# Sus scrofa PAFAH1B1 (Platelet-activating factor acetylhydrolase IB subunit alpha)

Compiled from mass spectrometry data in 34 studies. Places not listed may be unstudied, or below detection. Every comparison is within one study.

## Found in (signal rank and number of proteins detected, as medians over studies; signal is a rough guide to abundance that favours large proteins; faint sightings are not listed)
- caudate nucleus: no. 360 of 5100 (1 study)
- cerebral cortex: no. 470 of 4600 (1 study)
- artery: no. 350 of 2100 (1 study)
- peripheral blood mononuclear cells: no. 410 of 2800 (1 study)
- endometrium: no. 570 of 5100 (1 study)
- pituitary gland: no. 650 of 6400 (1 study)
- adenohypophysis: no. 430 of 2600 (1 study)
- left ventricle: no. 670 of 5000 (1 study)
- lung: no. 710 of 4200 (2 studies, 540 to 870)
- left atrium: no. 790 of 5200 (1 study)
- right ventricle: no. 790 of 5000 (1 study)
- airway leukocytes: no. 560 of 2400 (1 study)
- longissimus dorsi muscle: no. 830 of 5100 (1 study)
- pancreatic ductal organoids: no. 1100 of 8300 (1 study)
- lung lower lobe: no. 710 of 3200 (1 study)
- right atrium: no. 910 of 5200 (1 study)
- lung: no. 880 of 4600 (1 study)
- oocytes: no. 540 of 1700 (1 study)
- lung upper lobe: no. 710 of 2900 (1 study)
- retina: no. 350 of 630 (2 studies, 310 to 400)
- pancreas: no. 1200 of 6500 (2 studies)
- anterior pituitary cells: no. 1200 of 6400 (1 study)
- jejunum: no. 560 of 1300 (1 study)
- granulosa cells: no. 970 of 3700 (2 studies, 640 to 1300)
- muscle satellite cells: no. 830 of 2700 (1 study)
- jejunum (Sus scrofa domesticus with Porcine epidemic diarrhea virus): no. 580 of 1300 (1 study)
- heart left ventricle: no. 830 of 2400 (2 studies, 770 to 900)
- heart: no. 790 of 1700 (3 studies, 620 to 1400)
- triceps brachii muscle: no. 600 of 950 (1 study)
- stomach fundus: no. 940 of 2400 (1 study)
- liver: no. 1500 of 5600 (1 study)
- skeletal muscle: no. 970 of 2100 (3 studies, 780 to 1100)
- IPEC-J2 cells (Sus scrofa with Salmonella enterica): no. 980 of 2100 (1 study)
- IPEC-J2 cells: no. 980 of 2000 (1 study)
- skeletal muscle (upper arm): no. 870 of 1600 (1 study)
- breast: no. 1000 of 2200 (1 study)
- skeletal muscle (thigh): no. 930 of 1700 (1 study)
- kidney: no. 1300 of 3300 (1 study)
- heart: no. 870 of 1400 (1 study)
- cecum: no. 1400 of 3500 (1 study)
- stomach pylorus: no. 1400 of 3000 (1 study)
- ileum: no. 1700 of 3300 (1 study)
- jejunum: no. 1700 of 3500 (1 study)
- distal colon: no. 1700 of 3200 (1 study)
- duodenum: no. 1900 of 3500 (1 study)

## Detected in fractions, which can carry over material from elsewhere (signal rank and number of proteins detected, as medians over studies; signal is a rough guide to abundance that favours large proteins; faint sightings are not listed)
- artery, decellularized extracellular matrix: no. 470 of 2400 (1 study)

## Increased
- 6 months vs 0 months old, large-body Lijiang pigs — longissimus dorsi muscle of large-body Lijiang pigs — 1.6-fold (n=3)
- 6 months vs 0 months old, small-body Lijiang pigs — longissimus dorsi muscle of small-body Lijiang pigs — 2-fold (n=3)